# Equus caballus COX4I1 – Cytochrome c oxidase subunit 4 isoform 1, mitochondrial

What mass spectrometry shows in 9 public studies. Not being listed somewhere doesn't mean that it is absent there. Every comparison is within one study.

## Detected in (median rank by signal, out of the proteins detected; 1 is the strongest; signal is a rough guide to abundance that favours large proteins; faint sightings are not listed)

  left atrium: rank 37 of 3100 (3 studies, 7 to 110)
  left ventricle: rank 80 of 3600 (2 studies, 38 to 120)
  right atrium: rank 94 of 3900 (2 studies, 48 to 140)
  right ventricle: rank 110 of 4600 (1 study)
  sperm: rank 91 of 190 (2 studies, 65 to 120)
  yolk sac fluid: rank 170 of 660 (1 study)
  common digital extensor tendon: rank 440 of 3800 (1 study)
  superficial digital flexor tendon: rank 490 of 4600 (1 study)
  deep digital flexor tendon: rank 470 of 3900 (1 study)
  myofibroblasts: rank 710 of 3200 (1 study)
  endometrium: rank 660 of 2000 (1 study)